## Sh3bgrl (SH3 domain-binding glutamic acid-rich-like protein), Cricetulus griseus

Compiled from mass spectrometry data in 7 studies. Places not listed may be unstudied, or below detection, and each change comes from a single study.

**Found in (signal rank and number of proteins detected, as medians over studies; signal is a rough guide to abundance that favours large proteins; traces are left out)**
* CHO cells	#170 of 1100 (1 study)
* CHO-K1 cells	#320 of 3000 (5 studies, 100 to 610)
* CHO-K1GS cells	#1200 of 4700 (1 study)

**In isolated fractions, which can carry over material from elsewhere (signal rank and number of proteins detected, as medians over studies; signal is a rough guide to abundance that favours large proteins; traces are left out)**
* CHO cells, culture medium	#61 of 1400 (1 study)
* CHO-K1 cells, culture medium	#29 of 100 (1 study)

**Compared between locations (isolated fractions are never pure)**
* small extracellular vesicles vs microvesicles, late death phase, in Cricetulus griseus CHO-K1 cells: quantified only in MV late death (n=2)
* small extracellular vesicles vs soluble host cell protein, late death phase, in Cricetulus griseus CHO-K1 cells: quantified only in HCP late death (n=2)